**Rhodotorula toruloides Fps/Fes/Fer/CIP4-like and SAFF domain-containing protein (RHTO_03335)**

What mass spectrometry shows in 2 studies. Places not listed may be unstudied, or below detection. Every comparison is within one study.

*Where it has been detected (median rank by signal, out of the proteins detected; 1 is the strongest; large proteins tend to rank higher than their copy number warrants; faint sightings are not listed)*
* cultured cells; no. 1100 of 3000 (2 studies, 730 to 1600)

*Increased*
* Rhodotorula toruloides cells grown on xylose in batch bioreactors; 120 h stationary phase vs 48 h exponential phase: 1.7-fold (n=3)
* Rhodotorula toruloides cells grown on xylose in batch bioreactors; 168 h late stationary phase vs 48 h exponential phase: 1.9-fold (n=3)